# Fibrinogen beta chain (FGB), Macaca mulatta

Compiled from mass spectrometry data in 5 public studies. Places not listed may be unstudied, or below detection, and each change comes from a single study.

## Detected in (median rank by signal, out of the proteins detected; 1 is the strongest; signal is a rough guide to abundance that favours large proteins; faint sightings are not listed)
  femoral vein — rank 15 of 3300 (1 study)
  aortic arch — rank 150 of 4800 (1 study)
  cerebrospinal fluid — rank 70 of 750 (1 study)
  femoral artery — rank 170 of 3500 (1 study)
  skin of back — rank 240 of 5300 (1 study)
  adrenal gland — rank 280 of 7100 (1 study)
  spleen — rank 270 of 6400 (1 study)
  ovary — rank 240 of 4400 (1 study)
  lung — rank 290 of 6200 (1 study)
  carotid artery — rank 260 of 4500 (1 study)
  thyroid gland — rank 290 of 5000 (1 study)
  pituitary gland — rank 360 of 7200 (1 study)
  uterus — rank 300 of 4800 (1 study)
  cecum — rank 390 of 6500 (1 study)
  ileocecum — rank 360 of 5300 (1 study)
  liver — rank 360 of 4900 (1 study)
  facial skin — rank 320 of 3400 (1 study)
  heart — rank 330 of 3300 (1 study)
  stomach — rank 470 of 6600 (1 study)
  kidney — rank 510 of 5900 (1 study)
  thymus — rank 560 of 6800 (1 study)
  duodenum — rank 720 of 5900 (1 study)
  fallopian tube — rank 820 of 6400 (1 study)
  frontal pole — rank 830 of 6000 (1 study)
  pancreas — rank 800 of 5300 (1 study)
  skeletal muscle — rank 660 of 2000 (1 study)
  seminal plasma — rank 650 of 1600 (1 study)
  hypothalamus — rank 1300 of 6100 (1 study)
  hippocampus — rank 1700 of 5800 (1 study)
  superior temporal gyrus — rank 1800 of 6000 (1 study)
  supramarginal gyrus — rank 1900 of 6200 (1 study)

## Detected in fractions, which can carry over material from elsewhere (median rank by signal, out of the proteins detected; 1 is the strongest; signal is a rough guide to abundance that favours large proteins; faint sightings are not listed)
  blood plasma, depleted of abundant proteins — rank 17 of 300 (1 study)
  amniotic fluid, depleted of abundant proteins — rank 83 of 1300 (1 study)